Title: apoa2 – Apolipoprotein A-II in Danio rerio

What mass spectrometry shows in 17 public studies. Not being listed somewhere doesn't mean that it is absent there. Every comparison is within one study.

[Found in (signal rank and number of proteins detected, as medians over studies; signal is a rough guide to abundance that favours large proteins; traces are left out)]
- larval trunk — rank 20 of 5700 (1 study)
- atrium — rank 21 of 5300 (1 study)
- heart — rank 12 of 1200 (1 study)
- liver — rank 30 of 3000 (2 studies, 24 to 37)
- eye — rank 30 of 1700 (2 studies, 27 to 32)
- ventricle — rank 53 of 5000 (1 study)
- testis — rank 26 of 1100 (1 study)
- heart ventricle — rank 17 of 440 (1 study)
- sperm — rank 86 of 4700 (1 study)
- gastrointestinal tract — rank 89 of 1700 (1 study)
- heart atrium — rank 80 of 830 (1 study)
- medulla oblongata — rank 87 of 580 (1 study)
- telencephalon — rank 95 of 420 (2 studies, 56 to 130)
- tectum and habenula — rank 120 of 720 (1 study)
- endothelial cells — rank 240 of 2000 (1 study)
- larva — rank 220 of 1300 (1 study)

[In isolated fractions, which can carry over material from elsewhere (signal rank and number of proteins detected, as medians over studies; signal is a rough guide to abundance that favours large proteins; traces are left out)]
- skeletal muscle, mitochondria — rank 210 of 1100 (1 study)

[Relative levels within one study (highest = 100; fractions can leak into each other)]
- fractions of heart ventricle: whole 100, half-decellularized extracellular matrix 7

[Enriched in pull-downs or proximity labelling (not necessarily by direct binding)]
- AHA-labeled (4 mM, 48 h) vs unlabeled control — BONCAT (DBCO-agarose click) pull-downs from whole zebrafish larvae — 3.4-fold (n=3)